Title: Danio rerio Ribosome biogenesis protein wdr12 (wdr12)

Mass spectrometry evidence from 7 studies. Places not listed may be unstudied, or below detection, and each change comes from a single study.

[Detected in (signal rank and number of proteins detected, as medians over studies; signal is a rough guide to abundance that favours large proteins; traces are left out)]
* PAC2 cells; no. 1000 of 6400 (1 study)
* retina; no. 760 of 1300 (1 study)
* embryo; no. 2100 of 5700 (2 studies, 900 to 3200)
* liver; no. 2700 of 5200 (1 study)
* larval trunk; no. 2900 of 5700 (1 study)
* larva; no. 3000 of 6000 (1 study)

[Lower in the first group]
* zebrafish PAC2 embryonic cell line cultured cells; day 14 (stationary phase) vs day 8 (exponential phase): 1.8-fold (n=4)
* zebrafish PAC2 embryonic cell line cultured cells; day 28 (late stationary phase) vs day 4 (early exponential phase): 2.2-fold (n=3)
* zebrafish PAC2 embryonic cell line cultured cells; day 18 (early stationary phase) vs day 7 (mid-exponential phase): 1.9-fold (n=3)